Danio rerio trip13 (Pachytene checkpoint protein 2 homolog)

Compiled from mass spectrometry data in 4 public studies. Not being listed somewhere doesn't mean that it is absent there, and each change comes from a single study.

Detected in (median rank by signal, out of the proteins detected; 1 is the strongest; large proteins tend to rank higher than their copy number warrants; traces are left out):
sperm: rank 490 of 4700 (1 study)
testis: rank 460 of 1100 (1 study)
embryo: rank 2400 of 3800 (1 study)
PAC2 cells: rank 3900 of 6400 (1 study)

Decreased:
day 14 (stationary phase) vs day 8 (exponential phase) — zebrafish PAC2 embryonic cell line cultured cells — 1.6x (n=4)
day 28 (late stationary phase) vs day 4 (early exponential phase) — zebrafish PAC2 embryonic cell line cultured cells — 2.7x (n=3)
day 18 (early stationary phase) vs day 7 (mid-exponential phase) — zebrafish PAC2 embryonic cell line cultured cells — 1.7x (n=3)